MTDH (Metadherin), Equus caballus [A0A3Q2HHM7]

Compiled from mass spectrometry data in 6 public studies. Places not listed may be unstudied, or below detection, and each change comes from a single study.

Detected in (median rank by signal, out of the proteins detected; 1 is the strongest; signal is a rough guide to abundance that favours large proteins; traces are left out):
  superficial digital flexor tendon | #620 of 4600 (1 study)
  deep digital flexor tendon | #720 of 3900 (1 study)
  common digital extensor tendon | #740 of 3800 (1 study)
  articular cartilage | #860 of 3000 (1 study)
  endometrium | #790 of 2000 (1 study)
  right ventricle | #1900 of 4600 (1 study)
  left ventricle | #1900 of 4500 (1 study)
  myofibroblasts | #1700 of 3200 (1 study)
  left atrium | #2000 of 4500 (1 study)
  right atrium | #1900 of 3900 (2 studies, 1800 to 2100)